Proteome of human iPSC-derived neural stem cells grown as 3D neurospheres versus 2D monolayers (rows 1–116 of 233)

Neural stem cells were derived from patient induced pluripotent stem cells and grown either attached as flat monolayers or in suspension as free-floating neurospheres. Neurospheres are self-assembling cell aggregates often used as a three-dimensional model of early neural tissue. The comparison asks how the culture format alone changes the cells' protein content.

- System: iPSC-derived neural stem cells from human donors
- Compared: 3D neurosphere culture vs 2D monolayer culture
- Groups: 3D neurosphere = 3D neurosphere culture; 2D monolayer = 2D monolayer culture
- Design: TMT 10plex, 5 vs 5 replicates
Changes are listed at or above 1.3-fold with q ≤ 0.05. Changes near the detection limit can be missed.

Of 779 proteins tested, 133 were higher and 100 lower in “3D neurosphere” than in “2D monolayer”.

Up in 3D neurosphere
- Neuromodulin (GAP43) | 3-fold, 5/5 agree, q=1e-05
- Rab GDP dissociation inhibitor alpha (GDI1) | 2.9-fold, 5/5 agree, q=9e-09
- Microtubule-associated protein 6 (MAP6) | 2.7-fold, 5/5 agree, q=3e-06
- Neural cell adhesion molecule 1 (NCAM1) | 2.5-fold, 5/5 agree, q=1e-06
- Serine protease HTRA1 (HTRA1) | 2.5-fold, 5/5 agree, q=3e-06
- Microtubule-associated protein tau (MAPT) | 2.4-fold, 5/5 agree, q=2e-07
- Microtubule-associated protein 1 light chain 3 beta 2 (MAP1LC3B2) | 2.3-fold, 5/5 agree, q=2e-06
- Clusterin (CLU) | 2.2-fold, 5/5 agree, q=5e-07
- Gamma-enolase (ENO2) | 2.2-fold, 5/5 agree, q=3e-06
- Guanine nucleotide-binding protein G(o) subunit alpha (GNAO1) | 2.2-fold, 5/5 agree, q=1e-05
- Ras-related protein Rab-3A (RAB3A) | 2.2-fold, 5/5 agree, q=3e-07
- Phosphoglycerate kinase 1 (PGK1) | 2.2-fold, 5/5 agree, q=8e-06
- Microtubule-associated protein 2 (MAP2) | 2.1-fold, 5/5 agree, q=6e-09
- Dihydropyrimidinase-related protein 3 (DPYSL3) | 2.1-fold, 5/5 agree, q=3e-06
- Alpha-internexin (INA) | 2.1-fold, 5/5 agree, q=2e-08
- Reticulon-1 (RTN1) | 2.1-fold, 5/5 agree, q=1e-05
- Coronin-1C (CORO1C) | 2.1-fold, 5/5 agree, q=2e-05
- Putative hydrolase DDAH2 (DDAH2) | 2-fold, 5/5 agree, q=5e-05
- Tubulin beta-3 chain (TUBB3) | 2-fold, 5/5 agree, q=7e-06
- Transgelin-3 (TAGLN3) | 2-fold, 5/5 agree, q=4e-07
- Ras-related protein Rab-2B (RAB2B) | 1.9-fold, 5/5 agree, q=5e-07
- Fatty acid-binding protein, brain (FABP7) | 1.9-fold, 5/5 agree, q=3e-06
- Neuronal migration protein doublecortin (DCX) | 1.9-fold, 5/5 agree, q=2e-06
- Synaptic vesicle membrane protein VAT-1 homolog (VAT1) | 1.9-fold, 5/5 agree, q=1e-06
- Reticulon-3 (RTN3) | 1.9-fold, 5/5 agree, q=0.0002
- Brain acid soluble protein 1 (BASP1) | 1.9-fold, 5/5 agree, q=0.0005
- Dihydropyrimidinase-related protein 1 (CRMP1) | 1.9-fold, 5/5 agree, q=4e-07
- Neuronal-specific septin-3 (SEPTIN3) | 1.9-fold, 5/5 agree, q=3e-06
- Neurofilament light polypeptide (NEFL) | 1.8-fold, 5/5 agree, q=7e-06
- Microtubule-associated protein 1B (MAP1B) | 1.8-fold, 5/5 agree, q=4e-07
- Cell division control protein 42 homolog (CDC42) | 1.8-fold, 5/5 agree, q=0.003
- Ras-related protein Rab-7a (RAB7A) | 1.8-fold, 5/5 agree, q=1e-05
- Phosphoglycerate mutase 1 (PGAM1) | 1.8-fold, 5/5 agree, q=2e-05
- Triosephosphate isomerase (TPI1) | 1.7-fold, 5/5 agree, q=4e-05
- Microtubule-associated protein 4 (MAP4) | 1.7-fold, 5/5 agree, q=8e-07
- Dehydrogenase/reductase SDR family member 6 (BDH2) | 1.7-fold, 5/5 agree, q=1e-06
- Alpha-enolase (ENO1) | 1.7-fold, 5/5 agree, q=1e-05
- 14-3-3 protein gamma (YWHAG) | 1.7-fold, 5/5 agree, q=6e-07
- Neurofilament medium polypeptide (NEFM) | 1.7-fold, 5/5 agree, q=3e-05
- Reticulon-4 (RTN4) | 1.7-fold, 5/5 agree, q=2e-05
- Glutathione S-transferase A4 (GSTA4) | 1.7-fold, 5/5 agree, q=9e-05
- Kinesin light chain 1 (KLC1) | 1.7-fold, 5/5 agree, q=2e-07
- cAMP-dependent protein kinase catalytic subunit alpha (PRKACA) | 1.7-fold, 5/5 agree, q=8e-06
- Histone H4 (H4C1) | 1.7-fold, 5/5 agree, q=1e-05
- Ras-related C3 botulinum toxin substrate 3 (RAC3) | 1.7-fold, 5/5 agree, q=9e-05
- D-aminoacyl-tRNA deacylase 1 (DTD1) | 1.7-fold, 5/5 agree, q=0.0003
- Peroxiredoxin-5, mitochondrial (PRDX5) | 1.7-fold, 5/5 agree, q=0.002
- Dynein light chain 2, cytoplasmic (DYNLL2) | 1.7-fold, 5/5 agree, q=0.0002
- Isocitrate dehydrogenase [NADP] cytoplasmic (IDH1) | 1.7-fold, 5/5 agree, q=0.009
- Ubiquitin carboxyl-terminal hydrolase isozyme L1 (UCHL1) | 1.6-fold, 5/5 agree, q=4e-05
- Vesicle-fusing ATPase (NSF) | 1.6-fold, 5/5 agree, q=3e-05
- Dihydropyrimidinase-related protein 2 (DPYSL2) | 1.6-fold, 5/5 agree, q=3e-06
- Protein RUFY3 (RUFY3) | 1.6-fold, 5/5 agree, q=1e-06
- Tubulin beta-4B chain (TUBB4B) | 1.6-fold, 5/5 agree, q=1e-05
- Stathmin (STMN1) | 1.6-fold, 5/5 agree, q=6e-06
- Creatine kinase B-type (CKB) | 1.6-fold, 5/5 agree, q=1e-05
- Syntaxin-binding protein 1 (STXBP1) | 1.6-fold, 5/5 agree, q=5e-05
- Beta-synuclein (SNCB) | 1.6-fold, 5/5 agree, q=1e-05

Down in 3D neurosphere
- Nucleolar transcription factor 1 (UBTF) | 2.5-fold, 5/5 agree, q=3e-06
- Proliferating cell nuclear antigen (PCNA) | 2.3-fold, 5/5 agree, q=3e-07
- DNA replication licensing factor MCM6 (MCM6) | 2.3-fold, 5/5 agree, q=1e-06
- dCTP pyrophosphatase 1 (DCTPP1) | 2.1-fold, 5/5 agree, q=0.0002
- FACT complex subunit SSRP1 (SSRP1) | 1.9-fold, 5/5 agree, q=5e-07
- Nucleosome assembly protein 1-like 1 (NAP1L1) | 1.9-fold, 5/5 agree, q=0.0005
- Polypyrimidine tract-binding protein 1 (PTBP1) | 1.9-fold, 5/5 agree, q=6e-06
- Putative RNA-binding protein Luc7-like 1 (LUC7L) | 1.9-fold, 5/5 agree, q=0.0004
- 17S U2 SnRNP complex component HTATSF1 (HTATSF1) | 1.8-fold, 5/5 agree, q=0.0005
- Nucleophosmin (NPM1) | 1.8-fold, 5/5 agree, q=1e-05
- Protein arginine N-methyltransferase 1 (PRMT1) | 1.7-fold, 5/5 agree, q=2e-05
- Peptidyl-prolyl cis-trans isomerase FKBP10 (FKBP10) | 1.7-fold, 5/5 agree, q=1e-05
- Eukaryotic peptide chain release factor GTP-binding subunit ERF3A (GSPT1) | 1.7-fold, 5/5 agree, q=3e-06
- 10 kDa heat shock protein, mitochondrial (HSPE1) | 1.7-fold, 5/5 agree, q=8e-07
- RNA-binding protein 3 (RBM3) | 1.7-fold, 5/5 agree, q=0.0001
- Chromobox protein homolog 5 (CBX5) | 1.7-fold, 5/5 agree, q=7e-05
- Histone H2AX (H2AX) | 1.7-fold, 5/5 agree, q=0.0008
- Histone deacetylase 2 (HDAC2) | 1.7-fold, 5/5 agree, q=0.0009
- Protein RCC2 (RCC2) | 1.7-fold, 5/5 agree, q=0.02
- DNA replication licensing factor MCM3 (MCM3) | 1.7-fold, 5/5 agree, q=0.0004
- Cytochrome c oxidase subunit 6B1 (COX6B1) | 1.7-fold, 5/5 agree, q=1e-05
- FACT complex subunit SPT16 (SUPT16H) | 1.7-fold, 5/5 agree, q=3e-06
- Nuclear receptor coactivator 5 (NCOA5) | 1.6-fold, 5/5 agree, q=5e-05
- Cold shock domain-containing protein E1 (CSDE1) | 1.6-fold, 5/5 agree, q=7e-05
- Multifunctional protein CAD (CAD) | 1.6-fold, 5/5 agree, q=3e-05
- Large ribosomal subunit protein uL22 (RPL17) | 1.6-fold, 5/5 agree, q=0.0001
- ATP synthase F(1) complex subunit delta, mitochondrial (ATP5F1D) | 1.6-fold, 5/5 agree, q=8e-05
- Large ribosomal subunit protein eL13 (RPL13) | 1.6-fold, 5/5 agree, q=4e-05
- Nuclear ubiquitous casein and cyclin-dependent kinase substrate 1 (NUCKS1) | 1.6-fold, 5/5 agree, q=0.002
- Large ribosomal subunit protein eL28 (RPL28) | 1.6-fold, 5/5 agree, q=1e-05
- Segment polarity protein dishevelled homolog DVL-2 (DVL2) | 1.5-fold, 5/5 agree, q=0.002
- Nuclear autoantigenic sperm protein (NASP) | 1.5-fold, 5/5 agree, q=0.001
- SERPINE1 mRNA-binding protein 1 (SERBP1) | 1.5-fold, 5/5 agree, q=0.004
- 60 kDa heat shock protein, mitochondrial (HSPD1) | 1.5-fold, 5/5 agree, q=2e-06
- Protein DEK (DEK) | 1.5-fold, 5/5 agree, q=2e-05
- Stress-70 protein, mitochondrial (HSPA9) | 1.5-fold, 5/5 agree, q=1e-05
- Histone H2B type 1-K (H2BC12) | 1.5-fold, 5/5 agree, q=0.003
- Cystathionine beta-synthase (CBS) | 1.5-fold, 5/5 agree, q=0.0001
- DNA replication licensing factor MCM2 (MCM2) | 1.5-fold, 5/5 agree, q=0.004
- Small ribosomal subunit protein eS10 (RPS10) | 1.5-fold, 5/5 agree, q=0.0003
- Ribonucleoside-diphosphate reductase large subunit (RRM1) | 1.5-fold, 5/5 agree, q=1e-05
- Large ribosomal subunit protein eL42 (RPL36A) | 1.5-fold, 5/5 agree, q=0.0004
- Small ribosomal subunit protein eS21 (RPS21) | 1.5-fold, 5/5 agree, q=0.0002
- RNA-binding protein 4 (RBM4) | 1.5-fold, 5/5 agree, q=3e-05
- Large ribosomal subunit protein uL3 (RPL3) | 1.5-fold, 5/5 agree, q=0.0004
- Nucleolin (NCL) | 1.5-fold, 5/5 agree, q=8e-06
- Large ribosomal subunit protein eL33 (RPL35A) | 1.4-fold, 5/5 agree, q=7e-05
- Elongation factor 1-beta (EEF1B2) | 1.4-fold, 5/5 agree, q=0.002
- Telomerase RNA component interacting RNase (TRIR) | 1.4-fold, 5/5 agree, q=0.04
- MICOS complex subunit MIC19 (CHCHD3) | 1.4-fold, 5/5 agree, q=0.003
- Heterogeneous nuclear ribonucleoprotein A0 (HNRNPA0) | 1.4-fold, 5/5 agree, q=0.0008
- Large ribosomal subunit protein uL24 (RPL26) | 1.4-fold, 5/5 agree, q=4e-05
- High mobility group protein B2 (HMGB2) | 1.4-fold, 5/5 agree, q=0.003
- Chromobox protein homolog 1 (CBX1) | 1.4-fold, 5/5 agree, q=7e-05
- Leucine-rich PPR motif-containing protein, mitochondrial (LRPPRC) | 1.4-fold, 5/5 agree, q=0.002
- Bcl-2-associated transcription factor 1 (BCLAF1) | 1.4-fold, 5/5 agree, q=3e-05
- Transformer-2 protein homolog beta (TRA2B) | 1.4-fold, 5/5 agree, q=9e-05
- Programmed cell death protein 5 (PDCD5) | 1.4-fold, 5/5 agree, q=0.0003

Proteins of young neurons are higher in neurospheres, including doublecortin (DCX), beta-III tubulin (TUBB3), GAP43, MAP2, tau (MAPT), neurofilament light (NEFL) and alpha-internexin (INA). DNA replication and chromatin proteins such as PCNA, MCM3, MCM6 and the FACT complex are lower, along with several ribosomal proteins. This pattern points to less proliferation and some spontaneous neuronal differentiation within the spheres, so the neurospheres likely hold a more mixed population of cell types than the monolayers.